**Rab effector Noc2 (RPH3AL), Homo sapiens**

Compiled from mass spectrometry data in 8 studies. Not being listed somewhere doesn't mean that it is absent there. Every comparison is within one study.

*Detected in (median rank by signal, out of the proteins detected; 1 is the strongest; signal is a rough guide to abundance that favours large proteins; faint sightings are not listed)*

  pancreatic islets	#1400 of 5200 (2 studies, 1000 to 1800)
  pheochromocytoma cells	#2500 of 3600 (1 study)
  KYSE-270 cells	#4200 of 8300 (1 study)
  exocrine pancreas	#3900 of 6700 (1 study)
  pancreatic neuroendocrine neoplasm	#4100 of 7000 (1 study)
  SU.86.86 cells	#5200 of 7900 (1 study)

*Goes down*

  squamous cell carcinoma vs adenocarcinoma, in early-stage non-small cell lung cancer tumours: 1.9x (n=32)
  large cell carcinoma vs adenocarcinoma, in early-stage non-small cell lung cancer tumours: 1.5x (n=22)
  IFN-γ (24 h) vs no IFN-γ, both with PTP4A1 siRNA, in human NCI-H1944 lung adenocarcinoma cells: 1.4x (n=3)

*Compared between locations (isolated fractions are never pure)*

  late vs early endosomes, infected without amphotericin B, in Homo sapiens A549 cells: 3.4x higher (n=3)
  islets vs exocrine tissue, non-pregnant, in Homo sapiens: 6x higher (n=6)